== Homo sapiens ST13P4 (Putative protein FAM10A4) ==

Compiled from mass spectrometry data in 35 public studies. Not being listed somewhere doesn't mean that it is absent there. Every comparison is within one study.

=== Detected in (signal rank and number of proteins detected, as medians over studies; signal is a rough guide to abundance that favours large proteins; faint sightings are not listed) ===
• Merkel cell carcinoma xenograft tumor (Homo sapiens with Mus musculus): rank 380 of 11000 (1 study)
• aortic smooth muscle cells: rank 270 of 5300 (1 study)
• Caki-1 cells: rank 320 of 2200 (1 study)
• mobilized peripheral blood CD34+ cells: rank 680 of 8300 (1 study)
• medulloblastoma: rank 650 of 7200 (1 study)
• leukemic stem/progenitor cells: rank 740 of 7800 (1 study)
• hCMEC/D3 cells: rank 490 of 3200 (1 study)
• OCI cells: rank 470 of 2900 (1 study)
• H460 cells: rank 760 of 6500 (1 study)
• MFM223 and MDA-MB-231 cells: rank 810 of 6900 (1 study)
• 786-O cells: rank 400 of 1600 (1 study)
• C-33 A cells: rank 380 of 1400 (1 study)
• SiHa cells: rank 410 of 1400 (1 study)
• trigeminal ganglion: rank 530 of 2300 (1 study)
• sural nerve: rank 380 of 920 (1 study)
• oocytes: rank 570 of 1900 (1 study)
• ACH-3P cells: rank 720 of 2600 (1 study)
• UM-UC-3 cells: rank 810 of 3100 (1 study)
• chorionic villi: rank 410 of 770 (1 study)
• SW1710 cells: rank 760 of 2500 (1 study)
• cartilage: rank 380 of 620 (1 study)
• endometrial organoids: rank 540 of 1100 (1 study)
• RD cells (Homo sapiens with Enterovirus A71): rank 850 of 2600 (1 study)
• embryo: rank 580 of 1200 (1 study)
• maternal-fetal contact region: rank 600 of 1200 (1 study)
• RT-112 cells: rank 900 of 2600 (1 study)
• craniopharyngioma: rank 1200 of 3600 (1 study)
• liver spheroids: rank 790 of 1500 (1 study)
• Tig120 fibroblasts: rank 1200 of 3500 (1 study)
• MO3.13 cells: rank 970 of 2000 (1 study)
• VM-Cub-1 cells: rank 1100 of 2400 (1 study)
• lymph node: rank 1200 of 2000 (1 study)
• glioblastoma primary cells: rank 1500 of 3200 (1 study)
• iPS cells: rank 1600 of 3400 (3 studies, 780 to 1800)
• SW480 and SW620 cells: rank 1700 of 3700 (1 study)
• myotubes: rank 3000 of 4800 (1 study)
• iPSC-derived cardiomyocytes: rank 6900 of 11000 (1 study)

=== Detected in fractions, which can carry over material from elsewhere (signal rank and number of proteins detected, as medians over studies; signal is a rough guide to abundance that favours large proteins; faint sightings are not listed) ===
• MDA-MB-231 cells, extracellular vesicles: rank 440 of 2000 (1 study)
• HEK293 cells, soluble fraction: rank 880 of 4300 (1 study)

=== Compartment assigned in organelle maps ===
• cytosol: U2OS cells

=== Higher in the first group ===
• WHO grade I meningioma tumour tissue from patients; formalin-fixed paraffin-embedded vs fresh frozen preservation: 1.8× (n=8)
• primary human myotubes differentiated in culture from skeletal muscle myoblasts in serum-free medium; day 10 vs day 1 of differentiation, with IGF1: 1.6× (n=4)